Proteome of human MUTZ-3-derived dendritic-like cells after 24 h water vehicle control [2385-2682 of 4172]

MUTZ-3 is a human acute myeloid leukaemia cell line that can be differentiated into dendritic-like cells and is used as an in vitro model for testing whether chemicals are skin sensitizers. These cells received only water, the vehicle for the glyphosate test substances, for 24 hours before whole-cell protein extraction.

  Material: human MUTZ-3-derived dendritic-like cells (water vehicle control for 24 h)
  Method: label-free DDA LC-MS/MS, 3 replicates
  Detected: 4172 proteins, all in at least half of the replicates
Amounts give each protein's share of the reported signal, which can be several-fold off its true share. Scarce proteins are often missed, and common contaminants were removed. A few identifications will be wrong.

gene	accession	name	amount (ppm)	detected in
MRPS35	P82673	Small ribosomal subunit protein mS35	39	3/3
PRKACA/PRKACB	P17612	cAMP-dependent protein kinase catalytic subunit alpha	39	3/3
PIK3R1	P27986	Phosphatidylinositol 3-kinase regulatory subunit alpha	39	3/3
WBP11	Q9Y2W2	WW domain-binding protein 11	39	3/3
ELP6	Q0PNE2	Elongator complex protein 6	39	3/3
DCTN4	Q9UJW0	Dynactin subunit 4	39	3/3
DRAP1	Q14919	Dr1-associated corepressor	39	3/3
GCLM	P48507	Glutamate--cysteine ligase regulatory subunit	39	3/3
DNM1	Q05193	Dynamin-1	39	3/3
FAHD2B/FAHD2A	Q6P2I3	Oxaloacetate tautomerase FAHD2B, mitochondrial	39	3/3
ARL2	P36404	ADP-ribosylation factor-like protein 2	39	3/3
PREB	Q9HCU5	Guanine nucleotide-exchange factor SEC12	39	3/3
SLC44A1	Q8WWI5	Choline transporter-like protein 1	39	3/3
SACS	Q9NZJ4	Sacsin	38	3/3
GPN1	Q9HCN4	GPN-loop GTPase 1	38	3/3
LARS2	Q15031	Leucine--tRNA ligase, mitochondrial	38	3/3
PDAP1	Q13442	28 kDa heat- and acid-stable phosphoprotein	38	3/3
SLC39A11	Q8N1S5	Zinc transporter ZIP11	38	3/3
PPP1R8	Q12972	Nuclear inhibitor of protein phosphatase 1	38	3/3
GRIPAP1	Q4V328	GRIP1-associated protein 1	38	3/3
PSMD5	Q16401	26S proteasome non-ATPase regulatory subunit 5	38	3/3
ACSF2	Q96CM8	Medium-chain acyl-CoA ligase ACSF2, mitochondrial	38	3/3
MOGS	Q13724	Mannosyl-oligosaccharide glucosidase	38	3/3
SNX27	Q96L92	Sorting nexin-27	38	3/3
NUDT3	O95989	Diphosphoinositol polyphosphate phosphohydrolase 1	38	3/3
RANBP6	O60518	Ran-binding protein 6	38	3/3
CHMP6	Q96FZ7	Charged multivesicular body protein 6	38	3/3
PRPF38B	Q5VTL8	Pre-mRNA-splicing factor 38B	38	3/3
LARP1B/LARP1	Q659C4	La-related protein 1B	38	3/3
SYMPK	Q92797	Symplekin	38	3/3
AASDHPPT	Q9NRN7	L-aminoadipate-semialdehyde dehydrogenase-phosphopantetheinyl transferase	38	3/3
PIGS	Q96S52	GPI-anchor transamidase component PIGS	38	3/3
ZC3H14	Q6PJT7	Zinc finger CCCH domain-containing protein 14	38	3/3
TRMT112	Q9UI30	Multifunctional methyltransferase subunit TRM112-like protein	38	3/3
CERS6	Q6ZMG9	Ceramide synthase 6	38	3/3
PPIP5K2	O43314	Inositol hexakisphosphate and diphosphoinositol-pentakisphosphate kinase 2	38	3/3
UBE4A	Q14139	Ubiquitin conjugation factor E4 A	38	3/3
RIOK2	Q9BVS4	Serine/threonine-protein kinase RIO2	38	3/3
FADS2	O95864	Acyl-CoA 6-desaturase	38	3/3
ARFIP1	P53367	Arfaptin-1	38	3/3
BCS1L	Q9Y276	Mitochondrial chaperone BCS1	38	3/3
HIRIP3	Q9BW71	HIRA-interacting protein 3	38	3/3
SPG21	Q9NZD8	Maspardin	38	3/3
MCMBP	Q9BTE3	Mini-chromosome maintenance complex-binding protein	38	3/3
ARHGAP9	Q9BRR9	Rho GTPase-activating protein 9	37	3/3
TMA16	Q96EY4	Translation machinery-associated protein 16	37	3/3
PCCB	P05166	Propionyl-CoA carboxylase beta chain, mitochondrial	37	3/3
BPI	P17213	Bactericidal permeability-increasing protein	37	3/3
TUBGCP4	Q9UGJ1	Gamma-tubulin complex component 4	37	3/3
BIN1/BIN2/AMPH	O00499	Myc box-dependent-interacting protein 1	37	3/3
CTPS2/CTPS1	Q9NRF8	CTP synthase 2	37	3/3
RPRD1B	Q9NQG5	Regulation of nuclear pre-mRNA domain-containing protein 1B	37	3/3
PUS1	Q9Y606	Pseudouridylate synthase 1 homolog	37	3/3
MRPL44	Q9H9J2	Large ribosomal subunit protein mL44	37	3/3
ZNF638	Q14966	Zinc finger protein 638	37	3/3
RFC5	P40937	Replication factor C subunit 5	37	3/3
MX2	P20592	Interferon-induced GTP-binding protein Mx2	37	3/3
MED14	O60244	Mediator of RNA polymerase II transcription subunit 14	37	3/3
OXSM	Q9NWU1	3-oxoacyl-[acyl-carrier-protein] synthase, mitochondrial	37	3/3
ITGA6	P23229	Integrin alpha-6	37	3/3
SAFB2	Q14151	Scaffold attachment factor B2	37	3/3
CYRIA	Q9H0Q0	CYFIP-related Rac1 interactor A	37	3/3
TOMM34	Q15785	Mitochondrial import receptor subunit TOM34	37	3/3
THOC1	Q96FV9	THO complex subunit 1	37	3/3
CLASP2	O75122	CLIP-associating protein 2	37	3/3
RMND5A	Q9H871	E3 ubiquitin-protein transferase RMND5A	37	3/3
SEMA4D	Q92854	Semaphorin-4D	37	3/3
VPS25	Q9BRG1	Vacuolar protein-sorting-associated protein 25	37	3/3
VPS33B	Q9H267	Vacuolar protein sorting-associated protein 33B	37	3/3
EXOSC2	Q13868	Exosome complex component RRP4	37	3/3
ACBD3	Q9H3P7	Golgi resident protein GCP60	37	3/3
SRPK1	Q96SB4	SRSF protein kinase 1	37	3/3
MT-ND1	P03886	NADH-ubiquinone oxidoreductase chain 1	37	3/3
RFC4	P35249	Replication factor C subunit 4	37	3/3
SUMF2	Q8NBJ7	Inactive C-alpha-formylglycine-generating enzyme 2	37	3/3
SLC35B2	Q8TB61	Adenosine 3'-phospho 5'-phosphosulfate transporter 1	37	3/3
ALG1	Q9BT22	Chitobiosyldiphosphodolichol beta-mannosyltransferase	36	3/3
SEL1L	Q9UBV2	Protein sel-1 homolog 1	36	3/3
PHKB	Q93100	Phosphorylase b kinase regulatory subunit beta	36	3/3
TERF2IP	Q9NYB0	Telomeric repeat-binding factor 2-interacting protein 1	36	3/3
COASY	Q13057	Bifunctional coenzyme A synthase	36	3/3
TP53BP1	Q12888	TP53-binding protein 1	36	3/3
MTCH1	Q9NZJ7	Mitochondrial carrier homolog 1	36	3/3
CHAMP1	Q96JM3	Chromosome alignment-maintaining phosphoprotein 1	36	3/3
PSAP	P07602	Prosaposin	36	3/3
PMM2	O15305	Phosphomannomutase 2	36	3/3
DDX27	Q96GQ7	Probable ATP-dependent RNA helicase DDX27	36	3/3
NPC1	O15118	NPC intracellular cholesterol transporter 1	36	3/3
BUD31	P41223	Protein BUD31 homolog	36	3/3
CTSA	P10619	Lysosomal protective protein	36	3/3
ITGA4	P13612	Integrin alpha-4	36	3/3
TESC	Q96BS2	Calcineurin B homologous protein 3	36	3/3
FNTB	P49356	Protein farnesyltransferase subunit beta	36	3/3
DOK2	O60496	Docking protein 2	35	3/3
EIF4G3	O43432	Eukaryotic translation initiation factor 4 gamma 3	35	3/3
WDR75	Q8IWA0	WD repeat-containing protein 75	35	3/3
PPP1R10	Q96QC0	Serine/threonine-protein phosphatase 1 regulatory subunit 10	35	3/3
DDX3Y	O15523	ATP-dependent RNA helicase DDX3Y	35	3/3
NECAP2	Q9NVZ3	Adaptin ear-binding coat-associated protein 2	35	3/3
SYK	P43405	Tyrosine-protein kinase SYK	35	3/3
NOB1	Q9ULX3	RNA-binding protein NOB1	35	3/3
STXBP3	O00186	Syntaxin-binding protein 3	35	3/3
SMAP2	Q8WU79	Stromal membrane-associated protein 2	35	3/3
VPS36	Q86VN1	Vacuolar protein-sorting-associated protein 36	35	3/3
ACY1	Q03154	Aminoacylase-1	35	3/3
FLOT2	Q14254	Flotillin-2	35	3/3
FIP1L1	Q6UN15	Pre-mRNA 3'-end-processing factor FIP1	35	3/3
LTV1	Q96GA3	Protein LTV1 homolog	35	3/3
CWC27	Q6UX04	Spliceosome-associated protein CWC27 homolog	35	3/3
RB1	P06400	Retinoblastoma-associated protein	35	3/3
RRP12	Q5JTH9	RRP12-like protein	35	3/3
SMARCE1	Q969G3	SWI/SNF-related matrix-associated actin-dependent regulator of chromatin subfamily E member 1	35	3/3
KPNA5/KPNA6	O15131	Importin subunit alpha-6	35	3/3
CYBC1	Q9BQA9	Cytochrome b-245 chaperone 1	35	3/3
IDI1	Q13907	Isopentenyl-diphosphate Delta-isomerase 1	35	3/3
AP1S1	P61966	AP-1 complex subunit sigma-1A	35	3/3
PSMG2	Q969U7	Proteasome assembly chaperone 2	35	3/3
NDUFA5	Q16718	NADH dehydrogenase [ubiquinone] 1 alpha subcomplex subunit 5	35	3/3
PICALM	Q13492	Phosphatidylinositol-binding clathrin assembly protein	35	3/3
PSTPIP2	Q9H939	Proline-serine-threonine phosphatase-interacting protein 2	35	3/3
ATP6AP2	O75787	Renin receptor	35	3/3
GCLC	P48506	Glutamate--cysteine ligase catalytic subunit	35	3/3
PPIL4	Q8WUA2	Peptidyl-prolyl cis-trans isomerase-like 4	35	3/3
RPP30	P78346	Ribonuclease P protein subunit p30	35	3/3
GALK2	Q01415	N-acetylgalactosamine kinase	35	3/3
SLC39A7	Q92504	Zinc transporter SLC39A7	34	3/3
PDS5B	Q9NTI5	Sister chromatid cohesion protein PDS5 homolog B	34	3/3
VAMP7	P51809	Vesicle-associated membrane protein 7	34	3/3
PADI2	Q9Y2J8	Protein-arginine deiminase type-2	34	3/3
EHMT1	Q9H9B1	Histone-lysine N-methyltransferase EHMT1	34	3/3
EMC2	Q15006	ER membrane protein complex subunit 2	34	3/3
HAGH	Q16775	Hydroxyacylglutathione hydrolase, mitochondrial	34	3/3
NADK2	Q4G0N4	NAD kinase 2, mitochondrial	34	3/3
PLBD2	Q8NHP8	Putative phospholipase B-like 2	34	3/3
PRRC1	Q96M27	Protein PRRC1	34	3/3
CDS2	O95674	Phosphatidate cytidylyltransferase 2	34	3/3
ATP6AP1	Q15904	V-type proton ATPase subunit S1	34	3/3
UBE2K	P61086	Ubiquitin-conjugating enzyme E2 K	34	3/3
SBDS	Q9Y3A5	Ribosome maturation protein SBDS	34	3/3
GPD2	P43304	Glycerol-3-phosphate dehydrogenase, mitochondrial	34	3/3
MFF	Q9GZY8	Mitochondrial fission factor	34	3/3
MRPS31	Q92665	Small ribosomal subunit protein mS31	34	3/3
DHX30	Q7L2E3	ATP-dependent RNA helicase DHX30	34	3/3
ARL1	P40616	ADP-ribosylation factor-like protein 1	34	3/3
NXF1	Q9UBU9	Nuclear RNA export factor 1	34	3/3
MMGT1	Q8N4V1	ER membrane protein complex subunit 5	34	3/3
RBX1	P62877	E3 ubiquitin-protein ligase RBX1	34	3/3
DGUOK	Q16854	Deoxyguanosine kinase, mitochondrial	34	3/3
GAMT	Q14353	Guanidinoacetate N-methyltransferase	34	3/3
USP39	Q53GS9	Ubiquitin carboxyl-terminal hydrolase 39	34	3/3
RFC3	P40938	Replication factor C subunit 3	34	3/3
CNOT9	Q92600	CCR4-NOT transcription complex subunit 9	34	3/3
MEMO1	Q9Y316	Protein MEMO1	34	3/3
SMARCA4/SMARCA2	P51532	SWI/SNF-related matrix-associated actin-dependent regulator of chromatin subfamily A member 4	34	3/3
RRM2	P31350	Ribonucleoside-diphosphate reductase subunit M2	34	3/3
DCUN1D5	Q9BTE7	DCN1-like protein 5	34	3/3
MOV10	Q9HCE1	Helicase MOV-10	34	3/3
ZNF598	Q86UK7	E3 ubiquitin-protein ligase ZNF598	34	3/3
RCOR1	Q9UKL0	REST corepressor 1	34	3/3
THNSL1	Q8IYQ7	Threonine synthase-like 1	33	3/3
UBAP2	Q5T6F2	Ubiquitin-associated protein 2	33	3/3
SEH1L	Q96EE3	Nucleoporin SEH1	33	3/3
CD2AP	Q9Y5K6	CD2-associated protein	33	3/3
TMX2	Q9Y320	Thioredoxin-related transmembrane protein 2	33	3/3
ARHGAP17	Q68EM7	Rho GTPase-activating protein 17	33	3/3
CMAS	Q8NFW8	N-acylneuraminate cytidylyltransferase	33	3/3
NUP153	P49790	Nuclear pore complex protein Nup153	33	3/3
EIF1B/EIF1	O60739	Eukaryotic translation initiation factor 1b	33	3/3
AARSD1	Q9BTE6	Alanyl-tRNA editing protein Aarsd1	33	3/3
ABRAXAS2	Q15018	BRISC complex subunit Abraxas 2	33	3/3
MPHOSPH10	O00566	U3 small nucleolar ribonucleoprotein protein MPP10	33	3/3
IL16	Q14005	Pro-interleukin-16	33	3/3
TOP2A	P11388	DNA topoisomerase 2-alpha	33	3/3
HSDL2	Q6YN16	Hydroxysteroid dehydrogenase-like protein 2	33	3/3
SURF4	O15260	Surfeit locus protein 4	33	3/3
POGLUT1	Q8NBL1	Protein O-glucosyltransferase 1	33	3/3
SPTB/SPTBN1/SPTBN2	P11277	Spectrin beta chain, erythrocytic	33	3/3
HLA-DRB1	P01911	HLA class II histocompatibility antigen, DRB1 beta chain	33	3/3
GSTM4/GSTM1/GSTM5	Q03013	Glutathione S-transferase Mu 4	33	2/3
CRNKL1	Q9BZJ0	Crooked neck-like protein 1	33	3/3
RBM42	Q9BTD8	RNA-binding protein 42	33	3/3
UBXN4	Q92575	UBX domain-containing protein 4	33	3/3
VAC14	Q08AM6	Protein VAC14 homolog	33	3/3
MAVS	Q7Z434	Mitochondrial antiviral-signaling protein	33	3/3
PEX16	Q9Y5Y5	Peroxisomal membrane protein PEX16	33	3/3
MAD1L1	Q9Y6D9	Mitotic spindle assembly checkpoint protein MAD1	32	3/3
DTX3L	Q8TDB6	E3 ubiquitin-protein ligase DTX3L	32	3/3
PSIP1	O75475	PC4 and SFRS1-interacting protein	32	3/3
TMEM258	P61165	Dolichyl-diphosphooligosaccharide--protein glycosyltransferase subunit TMEM258	32	3/3
ATP2A1/ATP2A2	O14983	Sarcoplasmic/endoplasmic reticulum calcium ATPase 1	32	3/3
GALNT1	Q10472	Polypeptide N-acetylgalactosaminyltransferase 1	32	3/3
MGST3	O14880	Glutathione S-transferase 3, mitochondrial	32	3/3
CMSS1	Q9BQ75	Protein CMSS1	32	3/3
USP9X/USP9Y	Q93008	Ubiquitin carboxyl-terminal hydrolase 9X	32	3/3
WDR70	Q9NW82	WD repeat-containing protein 70	32	3/3
LSM8	O95777	U6 snRNA-associated Sm-like protein LSm8	32	3/3
LSM2	Q9Y333	U6 snRNA-associated Sm-like protein LSm2	32	3/3
CSTF2	P33240	Cleavage stimulation factor subunit 2	32	3/3
RAVER2	Q9HCJ3	Ribonucleoprotein PTB-binding 2	32	3/3
AP3D1	O14617	AP-3 complex subunit delta-1	32	3/3
RFT1	Q96AA3	Man(5)GlcNAc(2)-PP-dolichol translocation protein RFT1	32	3/3
DNMT1	P26358	DNA (cytosine-5)-methyltransferase 1	32	3/3
FAM114A2	Q9NRY5	Protein FAM114A2	32	3/3
GTF3C1	Q12789	General transcription factor 3C polypeptide 1	32	3/3
ATP6V0C	P27449	V-type proton ATPase 16 kDa proteolipid subunit c	32	3/3
NDUFA7	O95182	NADH dehydrogenase [ubiquinone] 1 alpha subcomplex subunit 7	32	3/3
PLEKHO2	Q8TD55	Pleckstrin homology domain-containing family O member 2	32	3/3
PPFIA1	Q13136	Liprin-alpha-1	32	3/3
ZRANB2	O95218	Zinc finger Ran-binding domain-containing protein 2	32	3/3
POLR1A	O95602	DNA-directed RNA polymerase I subunit RPA1	32	3/3
PTGR3	Q8N4Q0	Prostaglandin reductase 3	32	3/3
LEMD2	Q8NC56	LEM domain-containing protein 2	32	3/3
H1-10	Q92522	Histone H1.10	32	3/3
CYB5A	P00167	Cytochrome b5	32	3/3
ATP6V0A1	Q93050	V-type proton ATPase 116 kDa subunit a 1	32	3/3
MRPS9	P82933	Small ribosomal subunit protein uS9m	32	3/3
TOR1AIP2	Q8NFQ8	Torsin-1A-interacting protein 2	32	3/3
ABCD3	P28288	ATP-binding cassette sub-family D member 3	32	3/3
PIGK	Q92643	GPI-anchor transamidase	32	3/3
GATAD2A	Q86YP4	Transcriptional repressor p66-alpha	32	3/3
CDK4	P11802	Cyclin-dependent kinase 4	32	3/3
NDUFS7	O75251	NADH dehydrogenase [ubiquinone] iron-sulfur protein 7, mitochondrial	32	3/3
MVD	P53602	Diphosphomevalonate decarboxylase	32	3/3
PRKAG1	P54619	5'-AMP-activated protein kinase subunit gamma-1	31	3/3
ADPGK	Q9BRR6	ADP-dependent glucokinase	31	3/3
RAB3GAP1	Q15042	Rab3 GTPase-activating protein catalytic subunit	31	3/3
HDDC2	Q7Z4H3	5'-deoxynucleotidase HDDC2	31	3/3
CNOT11	Q9UKZ1	CCR4-NOT transcription complex subunit 11	31	3/3
SNX17	Q15036	Sorting nexin-17	31	3/3
DBT	P11182	Lipoamide acyltransferase component of branched-chain alpha-keto acid dehydrogenase complex, mitochondrial	31	3/3
SCAMP1	O15126	Secretory carrier-associated membrane protein 1	31	3/3
PAK1	Q13153	Serine/threonine-protein kinase PAK 1	31	3/3
EMC7	Q9NPA0	Endoplasmic reticulum membrane protein complex subunit 7	31	3/3
POR	P16435	NADPH--cytochrome P450 reductase	31	3/3
SH3GL1	Q99961	Endophilin-A2	31	3/3
CDC123	O75794	Translation initiation factor eIF2 assembly protein	31	3/3
MAIP1	Q8WWC4	m-AAA protease-interacting protein 1, mitochondrial	31	3/3
AGFG1	P52594	Arf-GAP domain and FG repeat-containing protein 1	31	3/3
GIT1	Q9Y2X7	ARF GTPase-activating protein GIT1	31	3/3
GNB2	P62879	Guanine nucleotide-binding protein G(I)/G(S)/G(T) subunit beta-2	31	3/3
SCYL1	Q96KG9	N-terminal kinase-like protein	31	3/3
LCLAT1	Q6UWP7	Lysocardiolipin acyltransferase 1	31	3/3
SRP19	P09132	Signal recognition particle 19 kDa protein	31	3/3
TMEM43	Q9BTV4	Transmembrane protein 43	31	3/3
PHF5A	Q7RTV0	PHD finger-like domain-containing protein 5A	31	3/3
MGAT2	Q10469	Alpha-1,6-mannosyl-glycoprotein 2-beta-N-acetylglucosaminyltransferase	31	3/3
SNAP29	O95721	Synaptosomal-associated protein 29	31	3/3
PWP1	Q13610	Periodic tryptophan protein 1 homolog	31	3/3
DDX56	Q9NY93	Probable ATP-dependent RNA helicase DDX56	31	3/3
TNFAIP8L2	Q6P589	Tumor necrosis factor alpha-induced protein 8-like protein 2	30	3/3
CD48	P09326	CD48 antigen	30	3/3
YIPF4	Q9BSR8	Protein YIPF4	30	3/3
NADSYN1	Q6IA69	Glutamine-dependent NAD(+) synthetase	30	3/3
ZC3H18	Q86VM9	Zinc finger CCCH domain-containing protein 18	30	3/3
PRTN3	P24158	Myeloblastin	30	3/3
PLD3	Q8IV08	5'-3' exonuclease PLD3	30	3/3
PHKG2	P15735	Phosphorylase b kinase gamma catalytic chain, liver/testis isoform	30	3/3
RIGI	O95786	Antiviral innate immune response receptor RIG-I	30	3/3
ATL2	Q8NHH9	Atlastin-2	30	3/3
FAM50A	Q14320	Protein FAM50A	30	3/3
ABI3	Q9P2A4	ABI gene family member 3	30	3/3
ATP2C1	P98194	Calcium-transporting ATPase type 2C member 1	30	3/3
UBE4B	O95155	Ubiquitin conjugation factor E4 B	30	3/3
GBA1	P04062	Lysosomal acid glucosylceramidase	30	3/3
RIPK1	Q13546	Receptor-interacting serine/threonine-protein kinase 1	30	3/3
RAB31	Q13636	Ras-related protein Rab-31	30	3/3
MRPL9	Q9BYD2	Large ribosomal subunit protein bL9m	30	3/3
MTA1	Q13330	Metastasis-associated protein MTA1	30	3/3
PAAF1	Q9BRP4	Proteasomal ATPase-associated factor 1	30	3/3
BCKDK	O14874	Branched-chain alpha-ketoacid dehydrogenase kinase	30	3/3
CCS	O14618	Copper chaperone for superoxide dismutase	30	3/3
MRPL17	Q9NRX2	Large ribosomal subunit protein bL17m	30	3/3
SLK	Q9H2G2	STE20-like serine/threonine-protein kinase	30	3/3
NCDN	Q9UBB6	Neurochondrin	30	3/3
EXOC4	Q96A65	Exocyst complex component 4	30	3/3
RABGGTA	Q92696	Geranylgeranyl transferase type-2 subunit alpha	30	3/3
ARFGAP1	Q8N6T3	ADP-ribosylation factor GTPase-activating protein 1	30	3/3
CCDC51	Q96ER9	Mitochondrial potassium channel	30	3/3
TBC1D10C	Q8IV04	Carabin	30	3/3
NDC1	Q9BTX1	Nucleoporin NDC1	30	3/3
RAB3D	O95716	Ras-related protein Rab-3D	30	3/3
TRNT1	Q96Q11	CCA tRNA nucleotidyltransferase 1, mitochondrial	30	3/3
HTATSF1	O43719	17S U2 SnRNP complex component HTATSF1	29	3/3
MOB3A	Q96BX8	MOB kinase activator 3A	29	3/3
EXOC5	O00471	Exocyst complex component 5	29	3/3
C11orf54	Q9H0W9	Ester hydrolase C11orf54	29	3/3
ANAPC1	Q9H1A4	Anaphase-promoting complex subunit 1	29	3/3
ADD3	Q9UEY8	Gamma-adducin	29	3/3
GTF3C5	Q9Y5Q8	General transcription factor 3C polypeptide 5	29	3/3
WAC	Q9BTA9	WW domain-containing adapter protein with coiled-coil	29	3/3
DDX41	Q9UJV9	Probable ATP-dependent RNA helicase DDX41	29	3/3
LDHAL6B	Q9BYZ2	L-lactate dehydrogenase A-like 6B	29	3/3
KIF2C	Q99661	Kinesin-like protein KIF2C	29	3/3
NRM	Q8IXM6	Nurim	29	3/3
PPM1B	O75688	Protein phosphatase 1B	29	3/3
KEAP1	Q14145	Kelch-like ECH-associated protein 1	29	3/3
TMEM97	Q5BJF2	Sigma intracellular receptor 2	29	3/3
AAMP	Q13685	Angio-associated migratory cell protein	29	3/3